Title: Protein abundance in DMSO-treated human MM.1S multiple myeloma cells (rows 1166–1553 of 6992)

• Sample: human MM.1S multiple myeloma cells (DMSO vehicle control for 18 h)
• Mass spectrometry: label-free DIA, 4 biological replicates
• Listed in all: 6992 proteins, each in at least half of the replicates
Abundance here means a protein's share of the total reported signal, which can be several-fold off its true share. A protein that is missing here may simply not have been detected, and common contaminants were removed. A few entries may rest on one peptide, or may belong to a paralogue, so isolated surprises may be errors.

PSMD5 (26S proteasome non-ATPase regulatory subunit 5): 110 ppm; LAMTOR5 (Ragulator complex protein LAMTOR5): 110 ppm; MCCC2 (Methylcrotonoyl-CoA carboxylase beta chain, mitochondrial): 110 ppm; MOB3A (MOB kinase activator 3A): 110 ppm; RRP9 (U3 small nucleolar RNA-interacting protein 2): 110 ppm; PTPN6 (Tyrosine-protein phosphatase non-receptor type 6): 110 ppm; EHD4/EHD3 (EH domain-containing protein 4): 110 ppm; DPY30 (Protein dpy-30 homolog): 110 ppm; APPL1 (DCC-interacting protein 13-alpha): 110 ppm; G6PD (Glucose-6-phosphate 1-dehydrogenase): 110 ppm; ELMO1 (Engulfment and cell motility protein 1): 110 ppm; OGFR (Opioid growth factor receptor): 110 ppm; TUBG1/TUBG2 (Tubulin gamma-1 chain): 110 ppm; ASF1A (Histone chaperone ASF1A): 110 ppm; CDC42 (Cell division control protein 42 homolog): 110 ppm; DOCK4 (Dedicator of cytokinesis protein 4): 110 ppm; ISCU (Iron-sulfur cluster assembly enzyme ISCU): 110 ppm; AP3B1/AP3B2 (AP-3 complex subunit beta-1): 110 ppm; ATP6V0D1 (V-type proton ATPase subunit d 1): 110 ppm; CHMP5 (Charged multivesicular body protein 5): 110 ppm; ADA (Adenosine deaminase): 110 ppm; NPC2 (NPC intracellular cholesterol transporter 2): 110 ppm; SRRM1 (Serine/arginine repetitive matrix protein 1): 110 ppm; CPNE3 (Copine-3): 110 ppm; SYNCRIP (Heterogeneous nuclear ribonucleoprotein Q): 110 ppm; RFC4 (Replication factor C subunit 4): 110 ppm; BCAP31 (B-cell receptor-associated protein 31): 110 ppm.
SEPHS1 (Selenide, water dikinase 1): 110 ppm; WBP11 (WW domain-binding protein 11): 110 ppm; DCTN1 (Dynactin subunit 1): 110 ppm; MIX23 (Protein MIX23): 110 ppm; GCN1 (Stalled ribosome sensor GCN1): 110 ppm; PLIN3 (Perilipin-3): 110 ppm; MAD2L1 (Mitotic spindle assembly checkpoint protein MAD2A): 110 ppm; CELF1 (CUGBP Elav-like family member 1): 110 ppm; RDX (Radixin): 110 ppm; BAG6 (Large proline-rich protein BAG6): 110 ppm; ISOC2 (Isochorismatase domain-containing protein 2): 110 ppm; CHMP4A (Charged multivesicular body protein 4a): 110 ppm; SYNGR2 (Synaptogyrin-2): 110 ppm; GMPPA (Mannose-1-phosphate guanylyltransferase regulatory subunit alpha): 110 ppm; XPOT (Exportin-T): 110 ppm; CLUH (Clustered mitochondria protein homolog): 110 ppm; DDX23 (Probable ATP-dependent RNA helicase DDX23): 110 ppm; CENPC (Centromere protein C): 110 ppm; GCDH (Glutaryl-CoA dehydrogenase, mitochondrial): 110 ppm; NDUFS7 (NADH dehydrogenase [ubiquinone] iron-sulfur protein 7, mitochondrial): 110 ppm; HEMGN (Hemogen): 110 ppm; TCERG1 (Transcription elongation regulator 1): 110 ppm; ARHGAP4 (Rho GTPase-activating protein 4): 110 ppm; ALDH18A1 (Delta-1-pyrroline-5-carboxylate synthase): 110 ppm; DECR1 (2,4-dienoyl-CoA reductase [(3E)-enoyl-CoA-producing], mitochondrial): 110 ppm; ME1 (NADP-dependent malic enzyme): 110 ppm; EIF2S2 (Eukaryotic translation initiation factor 2 subunit 2): 110 ppm.
NCOA5 (Nuclear receptor coactivator 5): 110 ppm; SH3GLB1 (Endophilin-B1): 110 ppm; MRPL54 (Large ribosomal subunit protein mL54): 110 ppm; UBFD1 (Ubiquitin domain-containing protein UBFD1): 110 ppm; ARPC1A (Actin-related protein 2/3 complex subunit 1A): 110 ppm; CYFIP2 (Cytoplasmic FMR1-interacting protein 2): 110 ppm; FAM136A (Protein FAM136A): 110 ppm; POLR2B (DNA-directed RNA polymerase II subunit RPB2): 110 ppm; PPID (Peptidyl-prolyl cis-trans isomerase D): 110 ppm; TIA1 (Cytotoxic granule associated RNA binding protein TIA1): 110 ppm; DRG1 (Developmentally-regulated GTP-binding protein 1): 110 ppm; DCUN1D2/DCUN1D1 (DCN1-like protein 2): 110 ppm; UBA6 (Ubiquitin-like modifier-activating enzyme 6): 110 ppm; MRPL49 (Large ribosomal subunit protein mL49): 110 ppm; ACSS1 (Acetyl-coenzyme A synthetase 2-like, mitochondrial): 110 ppm; TIAL1 (Nucleolysin TIAR): 110 ppm; PSMA3 (Proteasome subunit alpha type-3): 110 ppm; PSMA2 (Proteasome subunit alpha type-2): 110 ppm; MSH2 (DNA mismatch repair protein Msh2): 110 ppm; FAM50A (Protein FAM50A): 110 ppm; PPP6R1 (Serine/threonine-protein phosphatase 6 regulatory subunit 1): 100 ppm; NUP35 (Nucleoporin NUP35): 100 ppm; ADSL (Adenylosuccinate lyase): 100 ppm; RO60 (RNA-binding protein RO60): 100 ppm; TRIP11 (Thyroid receptor-interacting protein 11): 100 ppm; ARL3 (ADP-ribosylation factor-like protein 3): 100 ppm; ITPA (Inosine triphosphate pyrophosphatase): 100 ppm.
COPS7B (COP9 signalosome complex subunit 7b): 100 ppm; NSF (Vesicle-fusing ATPase): 100 ppm; DNAJB4 (DnaJ homolog subfamily B member 4): 100 ppm; PDCD4 (Programmed cell death protein 4): 100 ppm; TFAM (Transcription factor A, mitochondrial): 100 ppm; STK10 (Serine/threonine-protein kinase 10): 100 ppm; TSR1 (Pre-rRNA-processing protein TSR1 homolog): 100 ppm; UBQLN2 (Ubiquilin-2): 100 ppm; PEA15 (Astrocytic phosphoprotein PEA-15): 100 ppm; LAMTOR3 (Ragulator complex protein LAMTOR3): 100 ppm; UNC45A (Protein unc-45 homolog A): 100 ppm; TMEM263 (Transmembrane protein 263): 100 ppm; MRPL19 (Large ribosomal subunit protein bL19m): 100 ppm; VPS4B (Vacuolar protein sorting-associated protein 4B): 100 ppm; IWS1 (Protein IWS1 homolog): 100 ppm; VAV2 (Guanine nucleotide exchange factor VAV2): 100 ppm; NUP155 (Nuclear pore complex protein Nup155): 100 ppm; CBL (E3 ubiquitin-protein ligase CBL): 100 ppm; UBA3 (NEDD8-activating enzyme E1 catalytic subunit): 100 ppm; BZW1 (eIF5-mimic protein 2): 100 ppm; HMGN5 (High mobility group nucleosome-binding domain-containing protein 5): 100 ppm; PRRC1 (Protein PRRC1): 100 ppm; SIPA1 (Signal-induced proliferation-associated protein 1): 100 ppm; SMARCC1 (SWI/SNF complex subunit SMARCC1): 100 ppm; MRPL53 (Large ribosomal subunit protein mL53): 100 ppm; DHX38 (Pre-mRNA-splicing factor ATP-dependent RNA helicase PRP16): 100 ppm; RRP12 (RRP12-like protein): 100 ppm.
EHD1/EHD3 (EH domain-containing protein 1): 100 ppm; SMCHD1 (Structural maintenance of chromosomes flexible hinge domain-containing protein 1): 100 ppm; PGM2 (Phosphopentomutase): 100 ppm; MRE11 (Double-strand break repair protein MRE11): 100 ppm; SPR (Sepiapterin reductase): 100 ppm; DDX47 (Probable ATP-dependent RNA helicase DDX47): 100 ppm; UMPS (Uridine 5'-monophosphate synthase): 100 ppm; ALDH5A1 (Succinate-semialdehyde dehydrogenase, mitochondrial): 100 ppm; FAH (Fumarylacetoacetase): 100 ppm; RIC8A/RIC8B (Chaperone Ric-8A): 100 ppm; MOB1B/MOB1A (MOB kinase activator 1B): 100 ppm; BSG (Basigin): 100 ppm; NIF3L1 (NIF3-like protein 1): 100 ppm; TAF5L (TAF5-like RNA polymerase II p300/CBP-associated factor-associated factor 65 kDa subunit 5L): 100 ppm; TTC27 (Tetratricopeptide repeat protein 27): 99 ppm; NEBL (Nebulette): 99 ppm; SUGT1 (Protein SGT1 homolog): 99 ppm; NAA50 (N-alpha-acetyltransferase 50): 99 ppm; PSMD9 (26S proteasome non-ATPase regulatory subunit 9): 99 ppm; GFUS (GDP-L-fucose synthase): 99 ppm; FKBP5 (Peptidyl-prolyl cis-trans isomerase FKBP5): 99 ppm; PEPD (Xaa-Pro dipeptidase): 98 ppm; KIF5B (Kinesin-1 heavy chain): 98 ppm; SUPT5H (Transcription elongation factor SPT5): 98 ppm; SMARCD2 (SWI/SNF-related matrix-associated actin-dependent regulator of chromatin subfamily D member 2): 98 ppm; LAMP2 (Lysosome-associated membrane glycoprotein 2): 98 ppm; UBE2E1/UBE2E2 (Ubiquitin-conjugating enzyme E2 E1): 98 ppm.
DLAT (Dihydrolipoyllysine-residue acetyltransferase component of pyruvate dehydrogenase complex, mitochondrial): 98 ppm; PHYKPL (5-phosphohydroxy-L-lysine phospho-lyase): 98 ppm; DDX42 (ATP-dependent RNA helicase DDX42): 98 ppm; FTSJ3 (pre-rRNA 2'-O-ribose RNA methyltransferase FTSJ3): 98 ppm; SMARCE1 (SWI/SNF-related matrix-associated actin-dependent regulator of chromatin subfamily E member 1): 98 ppm; CDK5RAP3 (CDK5 regulatory subunit-associated protein 3): 98 ppm; NVL (Nuclear valosin-containing protein-like): 98 ppm; TIMM44 (Mitochondrial import inner membrane translocase subunit TIM44): 97 ppm; CUL1 (Cullin-1): 97 ppm; NUBP1 (Cytosolic Fe-S cluster assembly factor NUBP1): 97 ppm; BAX (Apoptosis regulator BAX): 97 ppm; ARHGAP18 (Rho GTPase-activating protein 18): 97 ppm; SH3GL1/SH3GL2 (Endophilin-A2): 97 ppm; MPI (Mannose-6-phosphate isomerase): 97 ppm; CHID1 (Chitinase domain-containing protein 1): 97 ppm; ZNF428 (Zinc finger protein 428): 96 ppm; RBX1 (E3 ubiquitin-protein ligase RBX1): 96 ppm; PTBP2 (Polypyrimidine tract-binding protein 2): 96 ppm; PDXDC1/PDXDC2P (Pyridoxal-dependent decarboxylase domain-containing protein 1): 96 ppm; C11orf98 (Uncharacterized protein C11orf98): 96 ppm; DNAJC7 (DnaJ homolog subfamily C member 7): 96 ppm; THOC3 (THO complex subunit 3): 96 ppm; POLR2A (DNA-directed RNA polymerase II subunit RPB1): 96 ppm; FECH (Ferrochelatase, mitochondrial): 96 ppm; PDK1 ([Pyruvate dehydrogenase (acetyl-transferring)] kinase isozyme 1, mitochondrial): 96 ppm; PELP1 (Proline-, glutamic acid- and leucine-rich protein 1): 96 ppm; EIF2AK2 (Interferon-induced, double-stranded RNA-activated protein kinase): 96 ppm.
RTF1 (RNA polymerase-associated protein RTF1 homolog): 96 ppm; GRSF1 (G-rich sequence factor 1): 96 ppm; CSNK2A1/CSNK2A3 (Casein kinase II subunit alpha): 95 ppm; METTL2B/METTL2A (tRNA N(3)-cytidine methyltransferase METTL2B): 95 ppm; HEBP1 (Heme-binding protein 1): 95 ppm; HNRNPD (Heterogeneous nuclear ribonucleoprotein D0): 95 ppm; CD2BP2 (CD2 antigen cytoplasmic tail-binding protein 2): 95 ppm; CLCN7 (H(+)/Cl(-) exchange transporter 7): 95 ppm; OPTN (Optineurin): 95 ppm; CHERP (Calcium homeostasis endoplasmic reticulum protein): 95 ppm; RAD50 (DNA repair protein RAD50): 95 ppm; CARS2 (Probable cysteine--tRNA ligase, mitochondrial): 95 ppm; RFC5 (Replication factor C subunit 5): 95 ppm; SNW1 (SNW domain-containing protein 1): 95 ppm; COPS6 (COP9 signalosome complex subunit 6): 95 ppm; PLD3 (5'-3' exonuclease PLD3): 95 ppm; ILKAP (Integrin-linked kinase-associated serine/threonine phosphatase 2C): 95 ppm; SUPT4H1 (Transcription elongation factor SPT4): 94 ppm; DAP3 (Small ribosomal subunit protein mS29): 94 ppm; MYH10/MYH14 (Myosin-10): 94 ppm; TACC1 (Transforming acidic coiled-coil-containing protein 1): 94 ppm; VAC14 (Protein VAC14 homolog): 94 ppm; GRK2/GRK3 (Beta-adrenergic receptor kinase 1): 94 ppm; LYPLA2 (Acyl-protein thioesterase 2): 94 ppm; CNOT1 (CCR4-NOT transcription complex subunit 1): 94 ppm; BCAS2 (Pre-mRNA-splicing factor SPF27): 94 ppm; BICD2 (Protein bicaudal D homolog 2): 94 ppm.
MICOS13 (MICOS complex subunit MIC13): 94 ppm; GALK1 (Galactokinase): 94 ppm; DRG2 (Developmentally-regulated GTP-binding protein 2): 94 ppm; YTHDF2 (YTH domain-containing family protein 2): 94 ppm; PREP (Prolyl endopeptidase): 94 ppm; PPIE (Peptidyl-prolyl cis-trans isomerase E): 94 ppm; SMAP (Small acidic protein): 94 ppm; EBNA1BP2 (Probable rRNA-processing protein EBP2): 93 ppm; RBM17 (Splicing factor 45): 93 ppm; SCYL1 (N-terminal kinase-like protein): 93 ppm; CIAO1 (Probable cytosolic iron-sulfur protein assembly protein CIAO1): 93 ppm; NUP62 (Nuclear pore glycoprotein p62): 93 ppm; GNL3 (Guanine nucleotide-binding protein-like 3): 93 ppm; IVD (Isovaleryl-CoA dehydrogenase, mitochondrial): 93 ppm; ELAC2 (Zinc phosphodiesterase ELAC protein 2): 93 ppm; CSNK1D/CSNK1E (Casein kinase I isoform delta): 93 ppm; PPIH (Peptidyl-prolyl cis-trans isomerase H): 93 ppm; IARS2 (Isoleucine--tRNA ligase, mitochondrial): 93 ppm; BUD31 (Protein BUD31 homolog): 92 ppm; ABRAXAS2 (BRISC complex subunit Abraxas 2): 92 ppm; PRMT5 (Protein arginine N-methyltransferase 5): 92 ppm; MRPL40 (Large ribosomal subunit protein mL40): 92 ppm; ELOF1 (Transcription elongation factor 1 homolog): 92 ppm; RAB2A/RAB2B (Ras-related protein Rab-2A): 91 ppm; SNAP29 (Synaptosomal-associated protein 29): 91 ppm; NUP133 (Nuclear pore complex protein Nup133): 91 ppm; EIF5 (Eukaryotic translation initiation factor 5): 91 ppm.
ACAT2 (Acetyl-CoA acetyltransferase, cytosolic): 91 ppm; EXOSC6 (Exosome complex component MTR3): 91 ppm; NAPG (Gamma-soluble NSF attachment protein): 91 ppm; PAF1 (RNA polymerase II-associated factor 1 homolog): 91 ppm; CREB1/ATF1 (Cyclic AMP-responsive element-binding protein 1): 91 ppm; SUPV3L1 (ATP-dependent RNA helicase SUPV3L1, mitochondrial): 90 ppm; SKIC2 (Superkiller complex protein 2): 90 ppm; URB2 (Unhealthy ribosome biogenesis protein 2 homolog): 90 ppm; SAP30BP (SAP30-binding protein): 90 ppm; PUS7 (Pseudouridylate synthase 7 homolog): 90 ppm; DDAH1 (N(G),N(G)-dimethylarginine dimethylaminohydrolase 1): 90 ppm; HEATR1 (HEAT repeat-containing protein 1): 90 ppm; MAPK13 (Mitogen-activated protein kinase 13): 90 ppm; CZIB (CXXC motif containing zinc binding protein): 90 ppm; HEXIM2 (Protein HEXIM2): 90 ppm; THOC1 (THO complex subunit 1): 90 ppm; CPNE1 (Copine-1): 90 ppm; SEC23IP (SEC23-interacting protein): 90 ppm; SEC16A (Protein transport protein Sec16A): 89 ppm; IMPA1 (Inositol monophosphatase 1): 89 ppm; PRKACA/PRKACB (cAMP-dependent protein kinase catalytic subunit alpha): 89 ppm; KPNA1 (Importin subunit alpha-5): 89 ppm; UBLCP1 (Ubiquitin-like domain-containing CTD phosphatase 1): 89 ppm; PRKAR2A (cAMP-dependent protein kinase type II-alpha regulatory subunit): 89 ppm; NDRG3 (Protein NDRG3): 89 ppm; PDLIM3 (PDZ and LIM domain protein 3): 89 ppm; SRP54 (Signal recognition particle subunit SRP54): 89 ppm.
ADPRS (ADP-ribosylhydrolase ARH3): 89 ppm; PPP3CB/PPP3CC/PPP3CA (Serine/threonine-protein phosphatase 2B catalytic subunit beta isoform): 88 ppm; RAB3GAP1 (Rab3 GTPase-activating protein catalytic subunit): 88 ppm; EXOSC8 (Exosome complex component RRP43): 88 ppm; ALG2 (Alpha-1,3/1,6-mannosyltransferase ALG2): 88 ppm; KIF11 (Kinesin-like protein KIF11): 88 ppm; NR2C2AP (Nuclear receptor 2C2-associated protein): 88 ppm; BYSL (Bystin): 88 ppm; DNAH10 (Dynein axonemal heavy chain 10): 88 ppm; STAT1 (Signal transducer and activator of transcription 1-alpha/beta): 88 ppm; MRPL24 (Large ribosomal subunit protein uL24m): 88 ppm; ZPR1 (Zinc finger protein ZPR1): 87 ppm; USP39 (Ubiquitin carboxyl-terminal hydrolase 39): 87 ppm; DIDO1 (Death-inducer obliterator 1): 87 ppm; POLR2C (DNA-directed RNA polymerase II subunit RPB3): 87 ppm; SNX12 (Sorting nexin-12): 87 ppm; MAP2K1 (Dual specificity mitogen-activated protein kinase kinase 1): 87 ppm; FLYWCH2 (FLYWCH family member 2): 87 ppm; TK1 (Thymidine kinase, cytosolic): 87 ppm; NSA2 (Ribosome biogenesis protein NSA2 homolog): 87 ppm; PYCARD (Apoptosis-associated speck-like protein containing a CARD): 87 ppm; MAK16 (Protein MAK16 homolog): 87 ppm; DNAJC3 (DnaJ homolog subfamily C member 3): 87 ppm; THUMPD1 (THUMP domain-containing protein 1): 87 ppm; RIGI (Antiviral innate immune response receptor RIG-I): 86 ppm; BUD23 (18S rRNA (guanine-N(7))-methyltransferase): 86 ppm; CCDC88C (Protein Daple): 86 ppm.
PBRM1 (Protein polybromo-1): 86 ppm; BZW2 (eIF5-mimic protein 1): 86 ppm; SHC1/SHC4 (SHC-transforming protein 1): 86 ppm; BCKDHB (2-oxoisovalerate dehydrogenase subunit beta, mitochondrial): 86 ppm; UQCRH (Cytochrome b-c1 complex subunit 6, mitochondrial): 86 ppm; MRPL37 (Large ribosomal subunit protein mL37): 86 ppm; SMC2 (Structural maintenance of chromosomes protein 2): 86 ppm; TUBB2A/TUBB2B (Tubulin beta-2A chain): 86 ppm; XPNPEP1 (Xaa-Pro aminopeptidase 1): 86 ppm; TXLNA (Alpha-taxilin): 86 ppm; APOE (Apolipoprotein E): 86 ppm; RUFY1 (RUN and FYVE domain-containing protein 1): 85 ppm; SLX9 (Ribosome biogenesis protein SLX9 homolog): 85 ppm; LIG1 (DNA ligase 1): 85 ppm; CCAR1 (Cell division cycle and apoptosis regulator protein 1): 85 ppm; CIAO2B (Cytosolic iron-sulfur assembly component 2B): 85 ppm; PTGR3 (Prostaglandin reductase 3): 85 ppm; RRP1B (Ribosomal RNA processing protein 1 homolog B): 85 ppm; NAT10 (RNA cytidine acetyltransferase): 85 ppm; DNM3 (Dynamin-3): 85 ppm; NDUFAF2 (NADH dehydrogenase [ubiquinone] 1 alpha subcomplex assembly factor 2): 85 ppm; FIP1L1 (Pre-mRNA 3'-end-processing factor FIP1): 85 ppm; MEPCE (7SK snRNA methylphosphate capping enzyme): 85 ppm; LYRM7 (Complex III assembly factor LYRM7): 85 ppm; TRMT2A (tRNA (uracil-5-)-methyltransferase homolog A): 85 ppm; ACADS (Short-chain specific acyl-CoA dehydrogenase, mitochondrial): 85 ppm; CDK11B/CDK11A (Cyclin-dependent kinase 11B): 85 ppm.
PACS1 (Phosphofurin acidic cluster sorting protein 1): 85 ppm; SENP3 (Sentrin-specific protease 3): 84 ppm; UBE2H (Ubiquitin-conjugating enzyme E2 H): 84 ppm; RCN2 (Reticulocalbin-2): 84 ppm; CHMP1B (Charged multivesicular body protein 1b): 84 ppm; SHMT1 (Serine hydroxymethyltransferase, cytosolic): 84 ppm; RNF40 (E3 ubiquitin-protein ligase BRE1B): 84 ppm; U2SURP (U2 snRNP-associated SURP motif-containing protein): 84 ppm; TRIP13 (Pachytene checkpoint protein 2 homolog): 84 ppm; WDR36 (WD repeat-containing protein 36): 83 ppm; MFAP1 (Microfibrillar-associated protein 1): 83 ppm; LANCL1 (Glutathione S-transferase LANCL1): 83 ppm; PDE12 (2',5'-phosphodiesterase 12): 83 ppm; INPP4A (Inositol polyphosphate-4-phosphatase type I A): 83 ppm; GIGYF2 (GRB10-interacting GYF protein 2): 83 ppm; POGLUT2 (Protein O-glucosyltransferase 2): 83 ppm; MRPS22 (Small ribosomal subunit protein mS22): 83 ppm; UBR4 (E3 ubiquitin-protein ligase UBR4): 83 ppm; EIF2B5 (Translation initiation factor eIF2B subunit epsilon): 83 ppm; ADK (Adenosine kinase): 83 ppm; CDK5 (Cyclin-dependent kinase 5): 83 ppm; LSM1 (U6 snRNA-associated Sm-like protein LSm1): 82 ppm; ATP1A1 (Sodium/potassium-transporting ATPase subunit alpha-1): 82 ppm; GGCT (Gamma-glutamylcyclotransferase): 82 ppm; MYO18A (Unconventional myosin-XVIIIa): 82 ppm; SEMA4A (Semaphorin-4A): 82 ppm; POLR2E (DNA-directed RNA polymerases I, II, and III subunit RPABC1): 82 ppm.
USP9Y/USP9X (Ubiquitin carboxyl-terminal hydrolase 9Y): 82 ppm; MAPK3 (Mitogen-activated protein kinase 3): 82 ppm; GATAD2B (Transcriptional repressor p66-beta): 82 ppm; ADI1 (Acireductone dioxygenase): 82 ppm; IDH3G (Isocitrate dehydrogenase [NAD] subunit gamma, mitochondrial): 82 ppm; HGH1 (Protein HGH1 homolog): 82 ppm; DDX56 (Probable ATP-dependent RNA helicase DDX56): 82 ppm; HGS (Hepatocyte growth factor-regulated tyrosine kinase substrate): 82 ppm; QTRT1 (Queuine tRNA-ribosyltransferase catalytic subunit 1): 82 ppm; PIK3R4 (Phosphoinositide 3-kinase regulatory subunit 4): 81 ppm; UQCRFS1/UQCRFS1P1 (Cytochrome b-c1 complex subunit Rieske, mitochondrial): 81 ppm; HDAC2 (Histone deacetylase 2): 81 ppm; HSPA14 (Heat shock 70 kDa protein 14): 81 ppm; GBE1 (1,4-alpha-glucan-branching enzyme): 81 ppm; ARID1A (AT-rich interactive domain-containing protein 1A): 81 ppm; ADD1 (Alpha-adducin): 81 ppm; SNX1 (Sorting nexin-1): 81 ppm; PBDC1 (Protein PBDC1): 81 ppm; POLR2K (DNA-directed RNA polymerases I, II, and III subunit RPABC4): 81 ppm; RHEB (GTP-binding protein Rheb): 81 ppm; PPP1R7 (Protein phosphatase 1 regulatory subunit 7): 81 ppm; NDUFV2 (NADH dehydrogenase [ubiquinone] flavoprotein 2, mitochondrial): 81 ppm; ARFGAP2 (ADP-ribosylation factor GTPase-activating protein 2): 81 ppm; FDXR (NADPH:adrenodoxin oxidoreductase, mitochondrial): 81 ppm; TSN (Translin): 81 ppm; PBXIP1 (Pre-B-cell leukemia transcription factor-interacting protein 1): 81 ppm; REEP5 (Receptor expression-enhancing protein 5): 81 ppm.
CCDC88B (Coiled-coil domain-containing protein 88B): 81 ppm; PITRM1 (Presequence protease, mitochondrial): 80 ppm; TRAF3IP3 (TRAF3-interacting JNK-activating modulator): 80 ppm; SMU1 (WD40 repeat-containing protein SMU1): 80 ppm; TOMM34 (Mitochondrial import receptor subunit TOM34): 80 ppm; HMGN1 (Non-histone chromosomal protein HMG-14): 80 ppm; DAP (Death-associated protein 1): 80 ppm; NRDC (Nardilysin): 80 ppm; GNL1 (Guanine nucleotide-binding protein-like 1): 80 ppm; ANKFY1 (Rabankyrin-5): 80 ppm; FTO (Alpha-ketoglutarate-dependent dioxygenase FTO): 80 ppm; COASY (Bifunctional coenzyme A synthase): 80 ppm; EPS15 (Epidermal growth factor receptor substrate 15): 80 ppm; SMAD3/SMAD2 (Mothers against decapentaplegic homolog 3): 80 ppm; PSMB2 (Proteasome subunit beta type-2): 79 ppm; TNPO2 (Transportin-2): 79 ppm; H1-3 (Histone H1.3): 79 ppm; BRD4 (Bromodomain-containing protein 4): 79 ppm; RSL24D1 (Probable ribosome biogenesis protein RLP24): 79 ppm; IGBP1 (Immunoglobulin-binding protein 1): 79 ppm; MYBBP1A (Myb-binding protein 1A): 79 ppm; PPCS (Phosphopantothenate--cysteine ligase): 79 ppm; MRPS11 (Small ribosomal subunit protein uS11m): 79 ppm; DUSP12 (Dual specificity protein phosphatase 12): 79 ppm; DOCK2 (Dedicator of cytokinesis protein 2): 79 ppm; RBM5/RBM10 (RNA-binding protein 5): 79 ppm; AP2A2/AP2A1 (AP-2 complex subunit alpha-2): 78 ppm.
PPIL3 (Peptidyl-prolyl cis-trans isomerase-like 3): 78 ppm; IST1 (IST1 homolog): 78 ppm; POLR2H (DNA-directed RNA polymerases I, II, and III subunit RPABC3): 78 ppm; XAB2 (Pre-mRNA-splicing factor SYF1): 78 ppm; ARID3B (AT-rich interactive domain-containing protein 3B): 78 ppm; HSPBP1 (Hsp70-binding protein 1): 78 ppm; GLA (Alpha-galactosidase A): 78 ppm; RAB3GAP2 (Rab3 GTPase-activating protein non-catalytic subunit): 78 ppm; HK2 (Hexokinase-2): 78 ppm; SHQ1 (Protein SHQ1 homolog): 78 ppm.